Phosphorylation sites in mouse NIH3T3 fibroblasts expressing Erk1 R84S versus wild-type Erk1, one day after plating

Mouse NIH3T3 fibroblasts stably expressing the intrinsically active, transforming human Erk1 R84S mutant were compared with cells expressing wild-type human Erk1. Both were sampled one day after plating from frozen stocks. Phosphopeptides were enriched on IMAC and quantified without labels.

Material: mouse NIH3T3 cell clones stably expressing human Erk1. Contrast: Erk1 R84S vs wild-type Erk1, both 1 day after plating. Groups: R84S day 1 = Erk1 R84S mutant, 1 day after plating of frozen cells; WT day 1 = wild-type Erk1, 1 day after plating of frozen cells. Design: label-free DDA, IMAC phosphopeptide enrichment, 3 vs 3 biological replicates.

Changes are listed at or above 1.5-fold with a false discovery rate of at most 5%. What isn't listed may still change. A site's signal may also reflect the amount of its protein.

Of 7840 phosphorylation sites compared, 1 was higher and none lower in “R84S day 1” than in “WT day 1”.

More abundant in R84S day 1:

| symbol | residue | accession | description | fold change | q |
| --- | --- | --- | --- | --- | --- |
| Myl6 | S57 | Q60605 | Myosin light polypeptide 6 | 9.1x | 0.03 |

One site passing the threshold is Myl6 S57 on the essential light chain of non-muscle myosin II, which is higher in the mutant cells. The same direction is seen in cells expressing the R84H mutant, which points to a shared feature of the transformed lines rather than a single clone.